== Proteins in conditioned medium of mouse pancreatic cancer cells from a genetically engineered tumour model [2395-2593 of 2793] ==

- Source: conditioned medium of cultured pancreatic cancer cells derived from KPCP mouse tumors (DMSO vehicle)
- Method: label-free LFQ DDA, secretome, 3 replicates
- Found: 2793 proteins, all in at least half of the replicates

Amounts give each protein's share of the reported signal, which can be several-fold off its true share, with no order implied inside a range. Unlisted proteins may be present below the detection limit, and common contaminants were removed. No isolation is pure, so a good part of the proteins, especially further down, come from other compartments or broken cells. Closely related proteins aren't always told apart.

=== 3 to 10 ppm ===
- Abraxas2
- Acaa1a/Acaa1b
- Ada
- Agl
- Aida
- Akt1
- Aldh18a1
- Angptl8
- Aqr
- Arf4
- Arfgef2
- Arhgap17
- Arhgef1
- Arid1a
- Arpc1a
- Atp1b1
- Atpaf2
- Bag5
- Bche
- Bysl
- Carnmt1
- Ccdc22
- Cdc16
- Cdc23
- Chmp3
- Cnot9
- Coasy
- Commd9
- Cpsf3
- Cpsf7
- Crat
- Ctdp1
- Cwf19l1
- Dhx38
- Dnajc7
- Dtd2
- Dvl2
- Egfl7
- Eif2b3
- Eif2b4
- Elp6
- Erfe
- Etfa
- FAM120A
- Fam171a1
- Fbxo22
- Fip1l1
- Fis1
- Fkbp9
- Fryl
- Fut8
- Gak
- Galnt3
- Gbe1
- Gchfr
- Gfra1
- Git2
- Gk
- Gltp
- Gnai2
- Gnaq
- Gnptab
- Gpx4
- Grcc10
- Hacd3
- Hectd1
- Helz2
- Hip1r
- Hmox1
- Hras/Nras/Kras
- Htra2
- Ifi207
- Il1rap
- Ipo8
- Iqgap2
- Itgb5
- Kank2
- Kif11
- Klc4
- Kpna1
- Lamtor3
- Lcmt1
- Lrp5
- Lsm4
- Lsm7
- Lyar
- Lzic
- Lztfl1
- Marf1
- Me2
- Mesd
- Mical1
- Mms19
- Mphosph10
- Mre11
- Mrps27
- Mta1
- Myo1c
- Nhp2
- Nme7
- Nol7
- Nrp2
- Nudt5
- Nup205
- Nup54
- Nxt1
- Ovca2
- Paip2
- Pawr
- Pdcd4
- Pdgfa
- Pear1
- Phf11
- Pkn2
- Pmpca
- Poldip2
- Ppfibp1
- Ppp1r21
- Ppp3r1
- Ppp4r1
- Prim1
- Prkaa1
- Prkag1
- Prmt6
- Prss35
- Psme4
- Pthlh
- Qrich1
- Rabep1
- Rabggtb
- Rabif
- Rbbp5
- Rbm27
- Rcn2
- Ripk1
- Rnaseh2c
- Rnf31
- Rpl17
- Rpl18a
- Rpl38
- Rpl9
- Rpp40
- Rps24
- Rpusd2
- Saal1
- Sap18
- Scrib
- Scrn1
- Sema6b
- Sirt5
- Skic2
- Slc39a4
- Slmap
- Snapin
- Snw1
- Son
- Specc1l
- Spin1
- Sra1
- Srpra
- Stam2
- Stk38
- Syap1
- Syne1
- Tgfb2
- Tgfbi
- Thoc3
- Thoc6
- Thsd4
- Tia1
- Timm50
- Timm8b
- Tm9sf3
- Tmx3
- Tns3
- Top2b
- Tpmt
- Trappc3
- Trmt6
- Trmt61a
- Tsr2
- Tufm
- Txnrd3
- Ubap2
- Ube2c
- Ube2q1
- Uhrf1
- Unc119b
- Unc45a
- Urod
- Usp25
- Vamp7
- Vcpip1
- Wasf2
- Washc4
- Wdhd1
- Wdr3
- Zftraf1
- Zng1